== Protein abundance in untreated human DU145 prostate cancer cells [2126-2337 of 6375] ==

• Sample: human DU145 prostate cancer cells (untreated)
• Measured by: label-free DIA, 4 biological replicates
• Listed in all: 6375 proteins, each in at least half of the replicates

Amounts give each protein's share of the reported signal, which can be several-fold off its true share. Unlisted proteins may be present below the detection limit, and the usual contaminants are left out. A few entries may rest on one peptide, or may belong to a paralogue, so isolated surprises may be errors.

rank	gene_name	accession	name	share (ppm)
2126	GPAA1	O43292	GPI-anchor transamidase component GPAA1	55
2127	CUL2	Q13617	Cullin-2	55
2128	PREB	Q9HCU5	Guanine nucleotide-exchange factor SEC12	55
2129	CA2	P00918	Carbonic anhydrase 2	55
2130	CDIPT	O14735	CDP-diacylglycerol--inositol 3-phosphatidyltransferase	55
2131	SCARB2	Q14108	Lysosome membrane protein 2	55
2132	GOLM1	Q8NBJ4	Golgi membrane protein 1	55
2133	UBP1	Q9NZI7	Upstream-binding protein 1	55
2134	ZFYVE19	Q96K21	Abscission/NoCut checkpoint regulator	55
2135	CCS	O14618	Copper chaperone for superoxide dismutase	55
2136	NDUFS6	O75380	NADH dehydrogenase [ubiquinone] iron-sulfur protein 6, mitochondrial	55
2137	CPSF3	Q9UKF6	Cleavage and polyadenylation specificity factor subunit 3	55
2138	PSIP1	O75475	PC4 and SFRS1-interacting protein	55
2139	DDAH2	O95865	Putative hydrolase DDAH2	55
2140	SLAIN2	Q9P270	SLAIN motif-containing protein 2	55
2141	NPC2	P61916	NPC intracellular cholesterol transporter 2	55
2142	IRGQ	Q8WZA9	Immunity-related GTPase family Q protein	55
2143	POLE4	Q9NR33	DNA polymerase epsilon subunit 4	55
2144	OTULIN	Q96BN8	Ubiquitin thioesterase otulin	55
2145	PURA	Q00577	Transcriptional activator protein Pur-alpha	55
2146	NTPCR	Q9BSD7	Cancer-related nucleoside-triphosphatase	55
2147	GTF2E2	P29084	Transcription initiation factor IIE subunit beta	55
2148	SLC30A7	Q8NEW0	Zinc transporter 7	55
2149	CLPX	O76031	ATP-dependent clpX-like chaperone, mitochondrial	55
2150	DTX3L	Q8TDB6	E3 ubiquitin-protein ligase DTX3L	54
2151	ARMC1	Q9NVT9	Armadillo repeat-containing protein 1	54
2152	PIGK	Q92643	GPI-anchor transamidase	54
2153	FAM136A	Q96C01	Protein FAM136A	54
2154	MEPCE	Q7L2J0	7SK snRNA methylphosphate capping enzyme	54
2155	UBE2A	P49459	Ubiquitin-conjugating enzyme E2 A	54
2156	ITPA	Q9BY32	Inosine triphosphate pyrophosphatase	54
2157	EED	O75530	Polycomb protein EED	54
2158	CYFIP1	Q7L576	Cytoplasmic FMR1-interacting protein 1	54
2159	EMG1	Q92979	Ribosomal RNA small subunit methyltransferase NEP1	54
2160	SRP54	P61011	Signal recognition particle subunit SRP54	54
2161	AAAS	Q9NRG9	Aladin	54
2162	CPOX	P36551	Oxygen-dependent coproporphyrinogen-III oxidase, mitochondrial	54
2163	NIT1	Q86X76	Deaminated glutathione amidase	54
2164	NT5C	Q8TCD5	5'(3')-deoxyribonucleotidase, cytosolic type	54
2165	GTF2F2	P13984	General transcription factor IIF subunit 2	54
2166	EVPL	Q92817	Envoplakin	54
2167	BTF3L4	Q96K17	Transcription factor BTF3 homolog 4	54
2168	ACAA2	P42765	3-ketoacyl-CoA thiolase, mitochondrial	54
2169	OXR1	Q8N573	Oxidation resistance protein 1	54
2170	MBP	P02686	Myelin basic protein	54
2171	SEC63	Q9UGP8	Translocation protein SEC63 homolog	54
2172	PRORP	O15091	Mitochondrial ribonuclease P catalytic subunit	54
2173	ARGLU1	Q9NWB6	Arginine and glutamate-rich protein 1	54
2174	DDX41	Q9UJV9	Probable ATP-dependent RNA helicase DDX41	54
2175	VTI1A	Q96AJ9	Vesicle transport through interaction with t-SNAREs homolog 1A	54
2176	WDR26	Q9H7D7	WD repeat-containing protein 26	54
2177	CEP170	Q5SW79	Centrosomal protein of 170 kDa	54
2178	DFFA	O00273	DNA fragmentation factor subunit alpha	54
2179	DHPS	P49366	Deoxyhypusine synthase	54
2180	PRKAG1	P54619	5'-AMP-activated protein kinase subunit gamma-1	54
2181	ARL1	P40616	ADP-ribosylation factor-like protein 1	54
2182	DENR	O43583	Density-regulated protein	54
2183	IVNS1ABP	Q9Y6Y0	Influenza virus NS1A-binding protein	54
2184	CBFB	Q13951	Core-binding factor subunit beta	54
2185	MYG1	Q9HB07	MYG1 exonuclease	54
2186	PDCD2L	Q9BRP1	Programmed cell death protein 2-like	54
2187	TMEM87A	Q8NBN3	Transmembrane protein 87A	54
2188	ERLIN2	O94905	Erlin-2	54
2189	HEXB	P07686	Beta-hexosaminidase subunit beta	53
2190	NMES1	Q9C002	Normal mucosa of esophagus-specific gene 1 protein	53
2191	CNOT3	O75175	CCR4-NOT transcription complex subunit 3	53
2192	RTF1	Q92541	RNA polymerase-associated protein RTF1 homolog	53
2193	SYPL1	Q16563	Synaptophysin-like protein 1	53
2194	NEMF	O60524	Ribosome quality control complex subunit NEMF	53
2195	IST1	P53990	IST1 homolog	53
2196	TBCD	Q9BTW9	Tubulin-specific chaperone D	53
2197	ZNHIT2	Q9UHR6	Zinc finger HIT domain-containing protein 2	53
2198	SMARCB1	Q12824	SWI/SNF-related matrix-associated actin-dependent regulator of chromatin subfamily B member 1	53
2199	LUC7L3	O95232	Luc7-like protein 3	53
2200	LAS1L	Q9Y4W2	Ribosomal biogenesis protein LAS1L	53
2201	DCTN3	O75935	Dynactin subunit 3	53
2202	EMC7	Q9NPA0	Endoplasmic reticulum membrane protein complex subunit 7	53
2203	TRIM47	Q96LD4	E3 ubiquitin-protein ligase TRIM47	53
2204	PPP1CC	P36873	Serine/threonine-protein phosphatase PP1-gamma catalytic subunit	53
2205	CNOT2	Q9NZN8	CCR4-NOT transcription complex subunit 2	53
2206	HSPBP1	Q9NZL4	Hsp70-binding protein 1	53
2207	PARP12	Q9H0J9	Protein mono-ADP-ribosyltransferase PARP12	53
2208	SPINT2	O43291	Kunitz-type protease inhibitor 2	53
2209	SUGP2	Q8IX01	SURP and G-patch domain-containing protein 2	53
2210	RANBP6	O60518	Ran-binding protein 6	53
2211	APLP2	Q06481	Amyloid beta precursor like protein 2	53
2212	DCAF13	Q9NV06	DDB1- and CUL4-associated factor 13	53
2213	ELP1	O95163	Elongator complex protein 1	53
2214	WDR12	Q9GZL7	Ribosome biogenesis protein WDR12	53
2215	PPAN	Q9NQ55	Suppressor of SWI4 1 homolog	53
2216	TRMT5	Q32P41	tRNA (guanine(37)-N(1))-methyltransferase	53
2217	CCDC124	Q96CT7	Coiled-coil domain-containing protein 124	53
2218	TPX2	Q9ULW0	Targeting protein for Xklp2	53
2219	CCDC86	Q9H6F5	Coiled-coil domain-containing protein 86	53
2220	ARPIN	Q7Z6K5	Arpin	53
2221	MBD2	Q9UBB5	Methyl-CpG-binding domain protein 2	53
2222	IMPACT	Q9P2X3	Protein IMPACT	52
2223	LUZP1	Q86V48	Leucine zipper protein 1	52
2224	SNAP23	O00161	Synaptosomal-associated protein 23	52
2225	MAPK14	Q16539	Mitogen-activated protein kinase 14	52
2226	TIMM9	Q9Y5J7	Mitochondrial import inner membrane translocase subunit Tim9	52
2227	PTBP3	O95758	Polypyrimidine tract-binding protein 3	52
2228	MRPL19	P49406	Large ribosomal subunit protein bL19m	52
2229	PRPSAP1	Q14558	Phosphoribosyl pyrophosphate synthase-associated protein 1	52
2230	SPAG9	O60271	C-Jun-amino-terminal kinase-interacting protein 4	52
2231	CDK5	Q00535	Cyclin-dependent kinase 5	52
2232	DCUN1D5	Q9BTE7	DCN1-like protein 5	52
2233	HS1BP3	Q53T59	HCLS1-binding protein 3	52
2234	AARS2	Q5JTZ9	Alanine--tRNA ligase, mitochondrial	52
2235	USP8	P40818	Ubiquitin carboxyl-terminal hydrolase 8	52
2236	ITGAV	P06756	Integrin alpha-V	52
2237	CTSZ	Q9UBR2	Cathepsin Z	52
2238	EHBP1L1	Q8N3D4	EH domain-binding protein 1-like protein 1	52
2239	PYCR2	Q96C36	Pyrroline-5-carboxylate reductase 2	52
2240	PLD3	Q8IV08	5'-3' exonuclease PLD3	52
2241	ATOX1	O00244	Copper transport protein ATOX1	52
2242	MANF	P55145	Mesencephalic astrocyte-derived neurotrophic factor	52
2243	TACC3	Q9Y6A5	Transforming acidic coiled-coil-containing protein 3	52
2244	STUB1	Q9UNE7	E3 ubiquitin-protein ligase CHIP	52
2245	AFDN	P55196	Afadin	52
2246	PUM1	Q14671	Pumilio homolog 1	52
2247	DUSP3	P51452	Dual specificity protein phosphatase 3	52
2248	LZIC	Q8WZA0	Protein LZIC	52
2249	UBE2Z	Q9H832	Ubiquitin-conjugating enzyme E2 Z	52
2250	NOL6	Q9H6R4	Nucleolar protein 6	52
2251	ALG5	Q9Y673	Dolichyl-phosphate beta-glucosyltransferase	52
2252	INF2	Q27J81	Inverted formin-2	51
2253	RTCA	O00442	RNA 3'-terminal phosphate cyclase	51
2254	PCM1	Q15154	Pericentriolar material 1 protein	51
2255	UHRF1	Q96T88	E3 ubiquitin-protein ligase UHRF1	51
2256	LARP7	Q4G0J3	La-related protein 7	51
2257	RIDA	P52758	2-iminobutanoate/2-iminopropanoate deaminase	51
2258	PI4K2A	Q9BTU6	Phosphatidylinositol 4-kinase type 2-alpha	51
2259	TMX2	Q9Y320	Thioredoxin-related transmembrane protein 2	51
2260	CIAO1	O76071	Probable cytosolic iron-sulfur protein assembly protein CIAO1	51
2261	MRPL18	Q9H0U6	Large ribosomal subunit protein uL18m	51
2262	MRPL54	Q6P161	Large ribosomal subunit protein mL54	51
2263	PSMG1	O95456	Proteasome assembly chaperone 1	51
2264	DYNLRB1	Q9NP97	Dynein light chain roadblock-type 1	51
2265	RRAGA	Q7L523	Ras-related GTP-binding protein A	51
2266	ADGRG6	Q86SQ4	Adhesion G-protein coupled receptor G6	51
2267	MMS19	Q96T76	MMS19 nucleotide excision repair protein homolog	51
2268	PKP3	Q9Y446	Plakophilin-3	51
2269	DAP	P51397	Death-associated protein 1	51
2270	ABCD3	P28288	ATP-binding cassette sub-family D member 3	51
2271	MRPL22	Q9NWU5	Large ribosomal subunit protein uL22m	51
2272	MEAK7	Q6P9B6	MTOR-associated protein MEAK7	51
2273	ISYNA1	Q9NPH2	Inositol-3-phosphate synthase 1	51
2274	STAM	Q92783	Signal transducing adapter molecule 1	51
2275	EIF2B1	Q14232	Translation initiation factor eIF2B subunit alpha	51
2276	CRYZ	Q08257	Quinone oxidoreductase	51
2277	MRPL11	Q9Y3B7	Large ribosomal subunit protein uL11m	51
2278	DNAJC10	Q8IXB1	DnaJ homolog subfamily C member 10	51
2279	TMEM109	Q9BVC6	Voltage-gated monoatomic cation channel TMEM109	51
2280	FTO	Q9C0B1	Alpha-ketoglutarate-dependent dioxygenase FTO	51
2281	PTK2	Q05397	Focal adhesion kinase 1	51
2282	TUFT1	Q9NNX1	Tuftelin	51
2283	DAPK3	O43293	Death-associated protein kinase 3	51
2284	ATP5MK	Q96IX5	ATP synthase F(0) complex subunit k, mitochondrial	51
2285	TRMT10C	Q7L0Y3	tRNA methyltransferase 10 homolog C	51
2286	PPP2R5E	Q16537	Serine/threonine-protein phosphatase 2A 56 kDa regulatory subunit epsilon isoform	50
2287	SEC13	P55735	Protein SEC13 homolog	50
2288	NUP98	P52948	Nuclear pore complex protein Nup98-Nup96	50
2289	CWC25	Q9NXE8	Pre-mRNA-splicing factor CWC25 homolog	50
2290	TMEM214	Q6NUQ4	Transmembrane protein 214	50
2291	BUD13	Q9BRD0	BUD13 homolog	50
2292	FHOD1	Q9Y613	FH1/FH2 domain-containing protein 1	50
2293	GATD1	Q8NB37	Glutamine amidotransferase-like class 1 domain-containing protein 1	50
2294	THOC2	Q8NI27	THO complex subunit 2	50
2295	DOHH	Q9BU89	Deoxyhypusine hydroxylase	50
2296	ATP6V0C	P27449	V-type proton ATPase 16 kDa proteolipid subunit c	50
2297	ARMC10	Q8N2F6	Armadillo repeat-containing protein 10	50
2298	TMEM167A	Q8TBQ9	Protein kish-A	50
2299	NUCKS1	Q9H1E3	Nuclear ubiquitous casein and cyclin-dependent kinase substrate 1	50
2300	BLOC1S5	Q8TDH9	Biogenesis of lysosome-related organelles complex 1 subunit 5	50
2301	HNRNPLL	Q8WVV9	Heterogeneous nuclear ribonucleoprotein L-like	50
2302	DNPEP	Q9ULA0	Aspartyl aminopeptidase	50
2303	MBD3	O95983	Methyl-CpG-binding domain protein 3	50
2304	SHMT1	P34896	Serine hydroxymethyltransferase, cytosolic	50
2305	GOLIM4	O00461	Golgi integral membrane protein 4	50
2306	TRIM33	Q9UPN9	E3 ubiquitin-protein ligase TRIM33	50
2307	SCD	O00767	Stearoyl-CoA desaturase	50
2308	ORMDL2	Q53FV1	ORM1-like protein 2	50
2309	RHOT2	Q8IXI1	Mitochondrial Rho GTPase 2	50
2310	PUM3	Q15397	Pumilio homolog 3	50
2311	ATP6V0A1	Q93050	V-type proton ATPase 116 kDa subunit a 1	49
2312	IMPA2	O14732	Inositol monophosphatase 2	49
2313	B4GALT1	P15291	Beta-1,4-galactosyltransferase 1	49
2314	PRSS23	O95084	Serine protease 23	49
2315	BUD23	O43709	18S rRNA (guanine-N(7))-methyltransferase	49
2316	MED15	Q96RN5	Mediator of RNA polymerase II transcription subunit 15	49
2317	NDUFB5	O43674	NADH dehydrogenase [ubiquinone] 1 beta subcomplex subunit 5, mitochondrial	49
2318	ESRP2	Q9H6T0	Epithelial splicing regulatory protein 2	49
2319	AKAP12	Q02952	A-kinase anchor protein 12	49
2320	WNK1	Q9H4A3	Serine/threonine-protein kinase WNK1	49
2321	DBNL	Q9UJU6	Drebrin-like protein	49
2322	CCDC47	Q96A33	PAT complex subunit CCDC47	49
2323	SNRPB2	P08579	U2 small nuclear ribonucleoprotein B''	49
2324	ATP6AP1	Q15904	V-type proton ATPase subunit S1	49
2325	SH3GLB2	Q9NR46	Endophilin-B2	49
2326	KPNA1	P52294	Importin subunit alpha-5	49
2327	RAB13	P51153	Ras-related protein Rab-13	49
2328	KYAT3	Q6YP21	Kynurenine--oxoglutarate transaminase 3	49
2329	PPP4R3A	Q6IN85	Serine/threonine-protein phosphatase 4 regulatory subunit 3A	49
2330	RAB27B	O00194	Ras-related protein Rab-27B	49
2331	RPL37A	P61513	Large ribosomal subunit protein eL43	49
2332	TDRKH	Q9Y2W6	Tudor and KH domain-containing protein	49
2333	OCIAD2	Q56VL3	OCIA domain-containing protein 2	49
2334	ANKHD1	Q8IWZ3	Ankyrin repeat and KH domain-containing protein 1	49
2335	RBMS2	Q15434	RNA-binding motif, single-stranded-interacting protein 2	49
2336	FAF1	Q9UNN5	FAS-associated factor 1	49
2337	CGGBP1	Q9UFW8	CGG triplet repeat-binding protein 1	49